Title: Zinc finger RNA-binding protein (ZFR) in Homo sapiens (entries 1 to 269 of 809)

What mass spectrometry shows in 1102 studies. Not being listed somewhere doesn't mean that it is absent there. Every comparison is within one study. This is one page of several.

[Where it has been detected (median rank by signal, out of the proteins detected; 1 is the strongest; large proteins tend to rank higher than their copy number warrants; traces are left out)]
bone marrow mesenchymal progenitor cells | no. 79 of 3500 (1 study)
frontal lobe | no. 86 of 3000 (1 study)
dermal lymphatic endothelial cells | no. 120 of 4600 (1 study)
D283 Med cells | no. 260 of 9600 (1 study)
LM2 cells | no. 250 of 7400 (1 study)
HEK293 Flp-In cells | no. 300 of 8400 (1 study)
K029A cells | no. 280 of 6600 (1 study)
RC-K8 cells | no. 320 of 7800 (1 study)
Flp-In 293 cells | no. 320 of 7700 (1 study)
iPSC-derived neural cells | no. 370 of 8300 (1 study)
SNU-C5 cells (Homo sapiens with Escherichia coli) | no. 410 of 9100 (1 study)
SNU-C5 cells | no. 400 of 8000 (1 study)
HMy2.C1R cells | no. 400 of 7700 (1 study)
iPSC-derived neuronal cells | no. 480 of 7600 (1 study)
Flp-In T-REx 293 cells | no. 510 of 8300 (1 study)
mammary xenograft tumor (Homo sapiens with Mus musculus) | no. 540 of 8100 (1 study)
NCI-H1568 cells | no. 520 of 7200 (1 study)
KBM-7 cells | no. 540 of 7500 (1 study)
OCI-Ly1 cells | no. 570 of 7900 (1 study)
Hep3B2.1-7 cells | no. 520 of 6600 (1 study)
mesangial cells | no. 560 of 6800 (1 study)
KYSE-270 cells | no. 620 of 8300 (1 study)
SNU-423 cells | no. 560 of 6600 (1 study)
THP-1 macrophages (Homo sapiens with Vaccinia virus) | no. 600 of 7200 (1 study)
1BR3-hTERT cells | no. 620 of 7400 (1 study)
1321N1 cells | no. 750 of 11000 (1 study)
MDA-MB-231-LM2 cells | no. 540 of 5600 (1 study)
cervical squamous cell carcinoma cells | no. 580 of 6300 (1 study)
A549 cells (Homo sapiens with Simian adenovirus Y25 with Severe acute respiratory syndrome coronavirus 2) | no. 600 of 6400 (1 study)
ovarian clear cell carcinoma cells | no. 590 of 6100 (1 study)
cancer cell lines | no. 650 of 6900 (2 studies, 430 to 870)
293T cells (Homo sapiens with Severe acute respiratory syndrome coronavirus 2) | no. 680 of 7600 (1 study)
SU.86.86 cells | no. 700 of 7900 (1 study)
embryoid bodies | no. 690 of 7200 (1 study)
colon cancer cells | no. 640 of 6100 (1 study)
iPSC-derived cardioids | no. 560 of 4600 (1 study)
MDA-MB-435 cells | no. 370 of 2000 (1 study)
iPSC-derived retinal pigment epithelium | no. 720 of 7600 (1 study)
tumor | no. 660 of 6200 (1 study)
SCC13 cells | no. 570 of 4400 (1 study)
NCI-H929 cells | no. 800 of 8500 (1 study)
HaCaT cells (Homo sapiens with Human alphaherpesvirus 1) | no. 670 of 5800 (1 study)
TT cells | no. 790 of 8100 (1 study)
TIG-3 cells | no. 720 of 6700 (1 study)
ERα-CALUX cells | no. 620 of 4700 (1 study)
pancreatic neuroendocrine neoplasm | no. 750 of 7000 (1 study)
NALM-6 cells | no. 810 of 8100 (1 study)
placenta barrier model | no. 750 of 7000 (1 study)
LS180 cells | no. 940 of 11000 (1 study)
osteosarcoma cells | no. 760 of 7100 (1 study)
MDA-MB-468 cells | no. 710 of 6200 (4 studies, 580 to 1100)
JJN-3 cells | no. 840 of 8400 (1 study)
neural stem cell spheroids | no. 480 of 2600 (1 study)
Hs 578T cells | no. 700 of 5600 (2 studies, 550 to 860)
MRC-5 cells (Homo sapiens with Simian adenovirus Y25 with Severe acute respiratory syndrome coronavirus 2) | no. 720 of 5900 (1 study)
MCF7 and T47D cells | no. 820 of 7400 (1 study)
UMRC-2 cells | no. 470 of 2400 (1 study)
COR-L24 cells | no. 900 of 8500 (1 study)
Patu-T cells | no. 520 of 2800 (1 study)
PNT1A cells | no. 740 of 5300 (1 study)
prostate cancer cells | no. 860 of 7100 (3 studies, 580 to 2000)
adipose-derived stem cells | no. 570 of 3100 (1 study)
cultured breast cell line | no. 850 of 6900 (1 study)
KM12 cells | no. 770 of 5500 (2 studies, 670 to 870)
DKFZ-BT40 cells | no. 780 of 5600 (1 study)
giant cell tumor of bone cells | no. 880 of 7000 (1 study)
WaGa cells (Homo sapiens with Merkel cell polyomavirus) | no. 680 of 4200 (1 study)
testis | no. 800 of 5700 (1 study)
pancreatic cancer cells | no. 840 of 6300 (3 studies, 680 to 1800)
HCCLM3 cells | no. 820 of 5800 (1 study)
fibroblasts (Homo sapiens with Human betaherpesvirus 5) | no. 900 of 6900 (1 study)
urothelial cells | no. 950 of 7500 (1 study)
renal proximal tubular epithelial cells | no. 950 of 7500 (1 study)
urothelial cells (Homo sapiens with BK polyomavirus) | no. 950 of 7500 (1 study)
foreskin fibroblasts | no. 950 of 7200 (1 study)
renal proximal tubular epithelial cells (Homo sapiens with BK polyomavirus) | no. 970 of 7500 (1 study)
TEX cells | no. 920 of 6800 (1 study)
SF188 cells | no. 600 of 2800 (1 study)
A549-hACE2 cells | no. 940 of 6700 (1 study)
HLE-B3 cells | no. 780 of 4600 (1 study)
A549 cells (Homo sapiens with Human adenovirus C serotype 5) | no. 870 of 5600 (1 study)
SW620 cells | no. 940 of 6500 (5 studies, 560 to 1700)
Merkel cell carcinoma xenograft tumor (Homo sapiens with Mus musculus) | no. 1200 of 11000 (1 study)
A549-hACE2 cells (Homo sapiens with Severe acute respiratory syndrome coronavirus 2) | no. 960 of 6700 (1 study)
SK-MEL-28 cells | no. 980 of 7000 (2 studies, 830 to 1100)
MO3.13 cells | no. 580 of 2400 (2 studies, 320 to 840)
DKFZ-BT66 cells | no. 890 of 5700 (1 study)
MD55A3 cells | no. 1000 of 7700 (1 study)
tumor pericytes | no. 890 of 5600 (1 study)
Panc 10.05 cells | no. 880 of 5500 (1 study)
MEL202 R625G-DEG cells | no. 1100 of 7900 (1 study)
NCM460 cells | no. 440 of 1300 (1 study)
OMM2.3 cells | no. 690 of 3300 (1 study)
brain organoids (Homo sapiens with Oropouche virus) | no. 880 of 5200 (1 study)
gastric cancer cell lines | no. 1000 of 7500 (1 study)
mammary epithelial and breast cancer cell lines | no. 800 of 4300 (1 study)
fibroblasts (Homo sapiens with Murine respirovirus) | no. 1000 of 7300 (1 study)
N/TERT-1 keratinocytes | no. 1000 of 6900 (1 study)
Huh7 cells (Homo sapiens with MERS coronavirus) | no. 1000 of 6900 (1 study)
PeTa cells | no. 740 of 3700 (1 study)
Huh7 cells (Homo sapiens with Severe acute respiratory syndrome coronavirus 2) | no. 940 of 5900 (2 studies, 820 to 1100)
iPSC-derived astrocytes (Homo sapiens with JC polyomavirus) | no. 1100 of 7600 (1 study)
AC16 cells (Homo sapiens with Severe acute respiratory syndrome coronavirus 2) | no. 820 of 4400 (1 study)
T-REx-293 cells | no. 1000 of 7100 (2 studies, 930 to 1100)
C-28/I2 cells | no. 780 of 3800 (1 study)
SEM cells | no. 1100 of 8100 (1 study)
293T cells | no. 940 of 5400 (2 studies, 650 to 1200)
SK-N-BE(2) cells (Homo sapiens with Human alphaherpesvirus 3) | no. 960 of 5600 (1 study)
BT-474 cells | no. 990 of 5800 (4 studies, 560 to 2200)
CD34+ hematopoietic stem/progenitor cells | no. 1100 of 7000 (1 study)
SK-N-SH cells (Homo sapiens with Severe acute respiratory syndrome coronavirus 2) | no. 890 of 4600 (1 study)
QBI-293 cells | no. 1100 of 7000 (1 study)
HEK293T cells (Homo sapiens with Severe acute respiratory syndrome coronavirus 2) | no. 950 of 5200 (1 study)
HFFF-TERT fibroblasts (Homo sapiens with human cytomegalovirus) | no. 1000 of 5800 (1 study)
HAP1 cells | no. 1100 of 7000 (12 studies, middle half 550 to 1900)
SW480 and SW620 cells | no. 810 of 3700 (1 study)
iPSC-derived cardiac cells | no. 1100 of 6800 (1 study)
SW1710 cells | no. 670 of 2500 (1 study)
peripheral blood leukocytes | no. 860 of 4100 (1 study)
LNCaP AI cells | no. 1100 of 6700 (1 study)
proximal tubular epithelial cells | no. 1100 of 6400 (1 study)
RD cells (Homo sapiens with Enterovirus A71) | no. 690 of 2600 (1 study)
Kasumi-1 cells | no. 910 of 4500 (3 studies, 770 to 1400)
NB4 cells | no. 960 of 4900 (2 studies, 900 to 1000)
H1792 cells | no. 740 of 2900 (1 study)
stem cell-derived cerebral organoids | no. 1000 of 5600 (1 study)
GP2d cells | no. 1100 of 6200 (1 study)
embryonic stem cells | no. 1200 of 7100 (6 studies, 520 to 2500)
HPB-ALL cells | no. 790 of 3200 (1 study)
CHME3 cells | no. 870 of 3800 (1 study)
HFFF-TERT fibroblasts | no. 1200 of 6900 (2 studies, 790 to 1600)
A549 cells (Homo sapiens with Influenza A virus) | no. 1200 of 7100 (4 studies, 660 to 1700)
Expi293F cells | no. 830 of 3400 (1 study)
SUM159PT cells | no. 1100 of 5600 (6 studies, 640 to 2200)
HSMM-C3 cells | no. 920 of 4100 (1 study)
HEK293 cells | no. 1100 of 5900 (48 studies, middle half 770 to 1600)
LM3 cells | no. 1000 of 5300 (1 study)
Ewing sarcoma xenograft tumors (Homo sapiens with Mus musculus) | no. 1100 of 5600 (1 study)
HFFF-TERT fibroblasts (Homo sapiens with Human betaherpesvirus 5) | no. 1200 of 7000 (2 studies, 1100 to 1300)
A549-ACE2 cells | no. 1100 of 5700 (3 studies, 630 to 2000)
U2OS cells | no. 1000 of 4800 (20 studies, middle half 610 to 1400)
KG-1a cells | no. 1100 of 6000 (1 study)
A549-ACE2 cells (Homo sapiens with Severe acute respiratory syndrome coronavirus 2) | no. 1100 of 5700 (3 studies, 640 to 2100)
BT-549 cells | no. 1100 of 5900 (4 studies, 1000 to 1700)
SNU-387 cells | no. 1200 of 6300 (2 studies, 540 to 1800)
HK-2 cells (Homo sapiens with Severe acute respiratory syndrome coronavirus 2) | no. 960 of 4300 (1 study)
naive pluripotent stem cells | no. 960 of 4300 (1 study)
HEK293T cells (Homo sapiens with Human immunodeficiency virus 2) | no. 440 of 890 (1 study)
WM239A cells | no. 1200 of 7200 (1 study)
cultured cancer cells | no. 1300 of 8300 (1 study)
SKOV3-IP1 cells | no. 1200 of 6300 (1 study)
neural progenitor cells | no. 1200 of 6500 (4 studies, 1200 to 1900)
osteoblasts | no. 1300 of 7100 (1 study)
Caco-2 cells (Homo sapiens with Severe acute respiratory syndrome coronavirus 2) | no. 1100 of 5100 (4 studies, 920 to 1700)
KMS-34 cells | no. 1000 of 4700 (1 study)
MOLT-4 cells | no. 1100 of 5600 (2 studies, 670 to 1600)
fibroblasts (Homo sapiens with human cytomegalovirus) | no. 1200 of 6600 (1 study)
A-498 cells | no. 1100 of 5300 (2 studies, 880 to 1300)
valve interstitial cells | no. 1300 of 7600 (1 study)
cortical organoids | no. 1100 of 4900 (4 studies, 920 to 1500)
HFFF-TERT fibroblasts (Homo sapiens with Vaccinia virus) | no. 1300 of 6900 (2 studies, 890 to 1700)
urothelial tumor cells | no. 930 of 3700 (1 study)
Caco-2 cells | no. 1100 of 5200 (5 studies, 810 to 1800)
JSQ-3 cells | no. 880 of 3300 (1 study)
urothelial tumoroids | no. 950 of 3800 (1 study)
cortical plate | no. 780 of 2600 (1 study)
CD4+ T cells | no. 1400 of 7700 (3 studies, 900 to 2400)
neurons | no. 1200 of 5800 (1 study)
HCT116 cells | no. 1100 of 5400 (32 studies, middle half 980 to 1500)
OCI-AML3 cells | no. 1000 of 4300 (3 studies, 520 to 1800)
A549 cells (Homo sapiens with Influenza B virus) | no. 1100 of 5300 (1 study)
SW1990 cells | no. 1300 of 7000 (1 study)
luminal progenitor cells | no. 1200 of 5800 (1 study)
HUVEC-CS cells | no. 1200 of 5900 (1 study)
CuFi-5 cells | no. 970 of 3700 (1 study)
SD-1 cells | no. 1200 of 5700 (1 study)
Huh7 cells | no. 1400 of 7300 (10 studies, middle half 1000 to 1600)
PEER cells | no. 940 of 3400 (1 study)
P12-ICHIKAWA cells | no. 930 of 3300 (1 study)
SET-2 cells | no. 1200 of 5900 (1 study)
tumor interstitial fluid | no. 770 of 2200 (1 study)
medulloblastoma | no. 1400 of 7700 (2 studies, 1300 to 1600)
induced pluripotent stem cells | no. 1400 of 7200 (19 studies, middle half 940 to 2000)
MIA PaCa-2 cells | no. 1200 of 5200 (11 studies, middle half 770 to 1400)
breast | no. 1100 of 4200 (2 studies, 1000 to 1100)
T-ALL cells | no. 1100 of 4800 (2 studies, 1100 to 1200)
THP-1 cells (Homo sapiens with Semliki Forest virus) | no. 1200 of 4900 (1 study)
HEK293T cells (Homo sapiens with Human immunodeficiency virus 1) | no. 470 of 800 (1 study)
CCRF-CEM cells | no. 1000 of 3600 (1 study)
patient-derived tumoroids | no. 1400 of 6600 (1 study)
retinal pigment epithelium | no. 1400 of 7100 (1 study)
RH36 cells | no. 1100 of 4300 (1 study)
SIG-M5 cells | no. 1300 of 5800 (1 study)
A549 cells | no. 1300 of 6300 (27 studies, middle half 880 to 1800)
spleen | no. 960 of 3200 (1 study)
451Lu cells | no. 1100 of 4000 (1 study)
SK-N-BE(2) cells | no. 1400 of 6600 (2 studies, 880 to 1900)
HT-29 cells | no. 1400 of 7100 (6 studies, 800 to 3600)
OECM-1 cells | no. 1400 of 6700 (1 study)
KM12L4a cells | no. 1300 of 5600 (1 study)
NBL-S cells | no. 1100 of 3900 (1 study)
KCNR cells | no. 1600 of 8700 (1 study)
HFFF2 cells | no. 1400 of 6700 (1 study)
SiHa cells (Homo sapiens with Human papillomavirus type 16) | no. 1100 of 3900 (1 study)
RKO cells | no. 1300 of 5600 (8 studies, middle half 940 to 1600)
white matter | no. 1400 of 6900 (1 study)
IMR-32 cells | no. 980 of 3200 (1 study)
dentate gyrus | no. 1200 of 4900 (1 study)
A549 cells (Homo sapiens with Severe acute respiratory syndrome coronavirus 2) | no. 1100 of 4100 (4 studies, 730 to 1900)
UM-UC-3 cells | no. 1100 of 4100 (2 studies, 980 to 1300)
kidney tubular epithelial cells | no. 1700 of 9200 (1 study)
ventricular zone | no. 880 of 2600 (1 study)
HMC3 cells | no. 1600 of 8100 (2 studies, 1300 to 1900)
KG-1 cells | no. 1400 of 6000 (1 study)
GSC456 glioblastoma stem cells | no. 1500 of 7000 (1 study)
telencephalic organoids | no. 1300 of 5900 (1 study)
trophectoderm-like cells | no. 1600 of 8600 (1 study)
HPAC cells | no. 1100 of 4300 (2 studies, 730 to 1600)
double-positive cells | no. 1300 of 5800 (1 study)
skeletal muscle myotubes | no. 1000 of 3300 (1 study)
HEL92.1.7 cells | no. 1300 of 5800 (1 study)
HEK293T cells | no. 1300 of 5400 (44 studies, middle half 810 to 1700)
T47D cells | no. 1300 of 5600 (5 studies, 860 to 2600)
medulloblastoma tumor | no. 1600 of 8300 (1 study)
UT-7 cells | no. 1400 of 5900 (1 study)
peripheral blood AML blasts | no. 1300 of 5500 (1 study)
BLM cells | no. 1600 of 7700 (1 study)
NLF cells | no. 1100 of 3600 (1 study)
U1 cells (Homo sapiens with Human immunodeficiency virus 1) | no. 1400 of 6400 (1 study)
MDA-MB-231 cells | no. 1200 of 4600 (36 studies, middle half 830 to 1700)
HEL cells | no. 1300 of 5500 (1 study)
SK-BR-3 cells | no. 1300 of 5600 (3 studies, 660 to 1700)
OCI-AML5 cells | no. 1400 of 5900 (1 study)
ML-2 cells | no. 1400 of 5800 (1 study)
tonsil | no. 1300 of 5000 (1 study)
Huh7 cells (Homo sapiens with SARS coronavirus) | no. 1400 of 6500 (1 study)
NB1 cells | no. 1600 of 8300 (2 studies, 630 to 2700)
Calu-3 cells | no. 1600 of 7400 (2 studies, 630 to 2500)
PLB-985 cells | no. 1400 of 5900 (1 study)
neural stem cells | no. 1700 of 8400 (2 studies, 1600 to 1700)
dermal microvascular endothelial cells | no. 1500 of 6700 (2 studies, 1200 to 1800)
peripheral blood leukemia cells | no. 1400 of 5600 (3 studies, 1100 to 1400)
MM6 cells | no. 1400 of 5900 (1 study)
Mono-Mac-6 cells | no. 1400 of 6000 (1 study)
Panc-1 cells | no. 1400 of 6200 (6 studies, 670 to 3000)
colorectal tumor | no. 1500 of 7000 (2 studies, 620 to 2400)
pancreatic stellate cells | no. 1200 of 4200 (1 study)
induced neurons | no. 1500 of 6700 (4 studies, 570 to 2400)
MOLT-16 cells | no. 1100 of 3400 (1 study)
MAST109 cells | no. 1700 of 8700 (1 study)
VM-Cub-1 cells | no. 910 of 2400 (1 study)
THP-1 cells | no. 1200 of 4400 (19 studies, middle half 1000 to 1600)
astrocytes (Homo sapiens with Human immunodeficiency virus 1 with Severe acute respiratory syndrome coronavirus 2) | no. 1400 of 5600 (1 study)
monocyte-derived macrophages | no. 1400 of 5700 (3 studies, 360 to 3100)
ARPE-19 cells | no. 1500 of 6600 (2 studies, 910 to 2100)
bone marrow mesenchymal stem cells | no. 1400 of 5500 (2 studies, 830 to 1900)
SW48 cells | no. 1100 of 3400 (1 study)
JeKo-1 cells | no. 1400 of 5500 (1 study)
MFM223 and MDA-MB-231 cells | no. 1600 of 6900 (1 study)
MCF10A cells | no. 1400 of 6000 (8 studies, middle half 1300 to 1900)
MRC-5 cells | no. 1300 of 4700 (2 studies, 950 to 1600)
LP-1 cells | no. 1700 of 8100 (1 study)
LOUCY cells | no. 1100 of 3600 (1 study)
HT-1080 cells | no. 1300 of 5000 (5 studies, 680 to 2600)
HSB-2 cells | no. 1100 of 3300 (1 study)
OPM-2 cells | no. 1700 of 8100 (1 study)
iPSC-derived cortical neurons | no. 1400 of 5500 (2 studies, 1100 to 1700)
HL-60 cells | no. 1400 of 5500 (4 studies, 440 to 2000)
RS4;11 cells | no. 1400 of 5800 (1 study)